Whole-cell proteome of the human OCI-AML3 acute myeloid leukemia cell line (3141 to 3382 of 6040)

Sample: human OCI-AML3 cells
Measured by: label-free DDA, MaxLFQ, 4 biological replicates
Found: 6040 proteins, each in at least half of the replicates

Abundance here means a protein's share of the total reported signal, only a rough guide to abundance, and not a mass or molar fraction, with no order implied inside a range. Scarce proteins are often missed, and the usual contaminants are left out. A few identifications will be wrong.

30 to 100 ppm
symbol	protein
AAMP	Angio-associated migratory cell protein
ACSL5	Long-chain-fatty-acid--CoA ligase 5
AKAP8L	A-kinase anchor protein 8-like
ALKBH1	Nucleic acid dioxygenase ALKBH1
ASAP1	Arf-GAP with SH3 domain, ANK repeat and PH domain-containing protein 1
AURKB	Aurora kinase B
AVEN	Cell death regulator Aven
CAPN2	Calpain-2 catalytic subunit
CD99L2	CD99 antigen-like protein 2
CELF1	CUGBP Elav-like family member 1
CEP72	Centrosomal protein of 72 kDa
CHP1	Calcineurin B homologous protein 1
CMSS1	Protein CMSS1
CNOT4	CCR4-NOT transcription complex subunit 4
DLG1	Disks large homolog 1
DYNC1LI2	Cytoplasmic dynein 1 light intermediate chain 2
EED	Polycomb protein EED
ERGIC3	Endoplasmic reticulum-Golgi intermediate compartment protein 3
ERI1	3'-5' exoribonuclease 1
FNTB	Protein farnesyltransferase subunit beta
GABARAPL2	Gamma-aminobutyric acid receptor-associated protein-like 2
GCA	Grancalcin
GGA2	ADP-ribosylation factor-binding protein GGA2
GLMN	Glomulin
GLRX	Glutaredoxin-1
GOLIM4	Golgi integral membrane protein 4
GTF3C3	General transcription factor 3C polypeptide 3
HEXIM1	Protein HEXIM1
HMGN4	High mobility group nucleosome-binding domain-containing protein 4
HTRA2	Serine protease HTRA2, mitochondrial
INTS9	Integrator complex subunit 9
ISOC1	Isochorismatase domain-containing protein 1
ISOC2	Isochorismatase domain-containing protein 2
KAT7	Histone acetyltransferase KAT7
LANCL1	Glutathione S-transferase LANCL1
LGALS8	Galectin-8
LIMD1	LIM domain-containing protein 1
LUC7L	Putative RNA-binding protein Luc7-like 1
MCFD2	Multiple coagulation factor deficiency protein 2
MON2	Protein MON2 homolog
MRPL30	Large ribosomal subunit protein uL30m
MRPL42	Large ribosomal subunit protein mL42
MTMR6	Phosphatidylinositol-3,5-bisphosphate 3-phosphatase MTMR6
NAT1	Arylamine N-acetyltransferase 1
NDUFB1	NADH dehydrogenase [ubiquinone] 1 beta subcomplex subunit 1
NENF	Neudesin
NFU1	NFU1 iron-sulfur cluster scaffold homolog, mitochondrial
OTUD4	OTU domain-containing protein 4
PCYT1A	Choline-phosphate cytidylyltransferase A
PIK3C3	Phosphatidylinositol 3-kinase catalytic subunit type 3
PITHD1	PITH domain-containing protein 1
RAB44	Ras-related protein Rab-44
RAB4A	Ras-related protein Rab-4A
RASSF2	Ras association domain-containing protein 2
RBM33	RNA-binding protein 33
RBM5	RNA-binding protein 5
RP2	Protein XRP2
RPS6KA4	Ribosomal protein S6 kinase alpha-4
RRP8	Ribosomal RNA-processing protein 8
RTCA	RNA 3'-terminal phosphate cyclase
RTF2	Replication termination factor 2
SETDB1	Histone-lysine N-methyltransferase SETDB1
SHPK	Sedoheptulokinase
SMN1	Survival motor neuron protein
SP1	Transcription factor Sp1
STRN4	Striatin-4
SUGP1	SURP and G-patch domain-containing protein 1
TAX1BP3	Tax1-binding protein 3
TLK2	Serine/threonine-protein kinase tousled-like 2
TOE1	Target of EGR1 protein 1
TRIP4	Activating signal cointegrator 1
TRMT5	tRNA (guanine(37)-N(1))-methyltransferase
UTP25	U3 small nucleolar RNA-associated protein 25 homolog
VAMP3	Vesicle-associated membrane protein 3
XRCC4	DNA repair protein XRCC4
ZNF512	Zinc finger protein 512

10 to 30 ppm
symbol	name
ABHD12	Lysophosphatidylserine lipase ABHD12
ACTR8	Actin-related protein 8
AFDN	Afadin
AK6	Adenylate kinase isoenzyme 6
ALCAM	CD166 antigen
ANAPC5	Anaphase-promoting complex subunit 5
ANKRD17	Ankyrin repeat domain-containing protein 17
ARFGAP3	ADP-ribosylation factor GTPase-activating protein 3
ARL6IP5	PRA1 family protein 3
ARPP19	cAMP-regulated phosphoprotein 19
ASMTL	Probable bifunctional dTTP/UTP pyrophosphatase/methyltransferase protein
ASPH	Aspartyl/asparaginyl beta-hydroxylase
ATP6V1F	V-type proton ATPase subunit F
BAZ2A	Bromodomain adjacent to zinc finger domain protein 2A
BCL2	Apoptosis regulator Bcl-2
BRD8	Bromodomain-containing protein 8
C11orf54	Ester hydrolase C11orf54
C19orf25	UPF0449 protein C19orf25
C2CD5	C2 domain-containing protein 5
CASP8	Caspase-8
CCDC137	Coiled-coil domain-containing protein 137
CCNB1	G2/mitotic-specific cyclin-B1
CEP131	Centrosomal protein of 131 kDa
CHD3	Chromodomain-helicase-DNA-binding protein 3
CHRAC1	Chromatin accessibility complex protein 1
CIB1	Calcium and integrin-binding protein 1
COA4	Cytochrome c oxidase assembly factor 4 homolog, mitochondrial
COG5	Conserved oligomeric Golgi complex subunit 5
COIL	Coilin
COQ6	Ubiquinone biosynthesis monooxygenase COQ6, mitochondrial
CRACR2A	EF-hand calcium-binding domain-containing protein 4B
CTBP2	C-terminal-binding protein 2
DHCR7	7-dehydrocholesterol reductase
DHX37	Probable ATP-dependent RNA helicase DHX37
DLGAP5	Disks large-associated protein 5
EIF2AK2	Interferon-induced, double-stranded RNA-activated protein kinase
EMC7	Endoplasmic reticulum membrane protein complex subunit 7
EML2	Echinoderm microtubule-associated protein-like 2
EXOC1	Exocyst complex component 1
EXOSC3	Exosome complex component RRP40
EXOSC9	Exosome complex component RRP45
FAHD2A	Oxaloacetate tautomerase FAHD2A, mitochondrial
FHL3	Four and a half LIM domains protein 3
GABARAP	Gamma-aminobutyric acid receptor-associated protein
GHDC	GH3 domain-containing protein
GHITM	Growth hormone-inducible transmembrane protein
GTF2E1	General transcription factor IIE subunit 1
GTF2F1	General transcription factor IIF subunit 1
GTF2H2/GTF2H2C	General transcription factor IIH subunit 2
HAUS7	HAUS augmin-like complex subunit 7
HELLS	Lymphoid-specific helicase
HLTF	Helicase-like transcription factor
ILVBL	2-hydroxyacyl-CoA lyase 2
IMP4	U3 small nucleolar ribonucleoprotein protein IMP4
INTS7	Integrator complex subunit 7
ITPRIP	Inositol 1,4,5-trisphosphate receptor-interacting protein
ITSN2	Intersectin-2
JAK1	Tyrosine-protein kinase JAK1
JMJD6	Bifunctional arginine demethylase and lysyl-hydroxylase JMJD6
KIF13B	Kinesin-like protein KIF13B
KMT2A	Histone-lysine N-methyltransferase 2A
KRI1	Protein KRI1 homolog
LRRC8D	Volume-regulated anion channel subunit LRRC8D
LZIC	Protein LZIC
MAIP1	m-AAA protease-interacting protein 1, mitochondrial
MAZ	Myc-associated zinc finger protein
MED12	Mediator of RNA polymerase II transcription subunit 12
MFSD10	Major facilitator superfamily domain-containing protein 10
MGAT2	Alpha-1,6-mannosyl-glycoprotein 2-beta-N-acetylglucosaminyltransferase
MKKS	Alternative protein MKKS
MLLT1	Protein ENL
MRPL16	Large ribosomal subunit protein uL16m
MRPL2	Large ribosomal subunit protein uL2m
MRPL27	Large ribosomal subunit protein bL27m
MRPL48	Large ribosomal subunit protein mL48
MVD	Diphosphomevalonate decarboxylase
NAGK	N-acetyl-D-glucosamine kinase
NCK1	SH2/SH3 adapter protein NCK1
NFKB2	Nuclear factor NF-kappa-B p100 subunit
NOA1	Nitric oxide-associated protein 1
NOL7	U3 small nucleolar RNA-associated protein NOL7
NR3C1	Glucocorticoid receptor
NSMAF	Protein FAN
NTMT1	N-terminal Xaa-Pro-Lys N-methyltransferase 1
NUBP1	Cytosolic Fe-S cluster assembly factor NUBP1
ORC2	Origin recognition complex subunit 2
ORC3	Origin recognition complex subunit 3
OSTC	Oligosaccharyltransferase complex subunit OSTC
PAAF1	Proteasomal ATPase-associated factor 1
PACS1	Phosphofurin acidic cluster sorting protein 1
PAK1IP1	p21-activated protein kinase-interacting protein 1
PCBD1	Pterin-4-alpha-carbinolamine dehydratase
PCCA	Propionyl-CoA carboxylase alpha chain, mitochondrial
PCYOX1	Prenylcysteine oxidase 1
PDPR	Pyruvate dehydrogenase phosphatase regulatory subunit, mitochondrial
PGM3	Phosphoacetylglucosamine mutase
PHAX	Phosphorylated adapter RNA export protein
PLK1	Serine/threonine-protein kinase PLK1
POLD3	DNA polymerase delta subunit 3
POLR1F	DNA-directed RNA polymerase I subunit RPA43
PPFIBP1	Liprin-beta-1
PPP1R21	Protein phosphatase 1 regulatory subunit 21
PPP1R27	Protein phosphatase 1 regulatory subunit 27
PPP2R5C	Serine/threonine-protein phosphatase 2A 56 kDa regulatory subunit gamma isoform
PPP4R1	Serine/threonine-protein phosphatase 4 regulatory subunit 1
PRPF38A	Pre-mRNA-splicing factor 38A
PRPF38B	Pre-mRNA-splicing factor 38B
PTP4A2	Protein tyrosine phosphatase type IVA 2
QTRT2	Queuine tRNA-ribosyltransferase accessory subunit 2
RAB34	Ras-related protein Rab-34
RAB8B	Ras-related protein Rab-8B
RABEP2	Rab GTPase-binding effector protein 2
RACGAP1	Rac GTPase-activating protein 1
RANBP9	Ran-binding protein 9
RBBP9	Serine hydrolase RBBP9
RBM19	Probable RNA-binding protein 19
RBMS1	RNA-binding motif, single-stranded-interacting protein 1
RCC1L	RCC1-like G exchanging factor-like protein
RILPL2	RILP-like protein 2
RING1	E3 ubiquitin-protein ligase RING1
RNF2	E3 ubiquitin-protein ligase RING2
RNGTT	mRNA-capping enzyme
RPTOR	Regulatory-associated protein of mTOR
SACS	Sacsin
SAP30BP	SAP30-binding protein
SCYL2	SCY1-like protein 2
SDC2	Syndecan-2
SLC38A10	Solute carrier family 38 member 10
SLC39A7	Zinc transporter SLC39A7
SMC6	Structural maintenance of chromosomes protein 6
SMYD5	Protein-lysine N-trimethyltransferase SMYD5
SNF8	Vacuolar-sorting protein SNF8
SPAG7	Sperm-associated antigen 7
SPC25	Kinetochore protein Spc25
SPOUT1	28S rRNA (uridine-N(3))-methyltransferase
SRBD1	S1 RNA-binding domain-containing protein 1
STAG1	Cohesin subunit SA-1
STRBP	Spermatid perinuclear RNA-binding protein
STX12	Syntaxin-12
STX5	Syntaxin-5
TDP1	Tyrosyl-DNA phosphodiesterase 1
TFCP2	Alpha-globin transcription factor CP2
TMEM205	Transmembrane protein 205
TMEM256	Transmembrane protein 256
TOLLIP	Toll-interacting protein
TOR1B	Torsin-1B
TOR4A	Torsin-4A
TOX4	TOX high mobility group box family member 4
TRAFD1	TRAF-type zinc finger domain-containing protein 1
TRIAP1	TP53-regulated inhibitor of apoptosis 1
TTC38	Tetratricopeptide repeat protein 38
TUBB2B	Tubulin beta-2B chain
TUT7	Terminal uridylyltransferase 7
UBE2E2	Ubiquitin-conjugating enzyme E2 E2
UBL4A	Ubiquitin-like protein 4A
UBR1	E3 ubiquitin-protein ligase UBR1
UHRF2	E3 ubiquitin-protein ligase UHRF2
UNK	RING finger protein unkempt homolog
UPF3B	Regulator of nonsense transcripts 3B
URI1	Unconventional prefoldin RPB5 interactor 1
USP22	Ubiquitin carboxyl-terminal hydrolase 22
USP48	Ubiquitin carboxyl-terminal hydrolase 48
UTP23	rRNA-processing protein UTP23 homolog
VAMP7	Vesicle-associated membrane protein 7
WIPF1	WAS/WASL-interacting protein family member 1
ZMYM2	Zinc finger MYM-type protein 2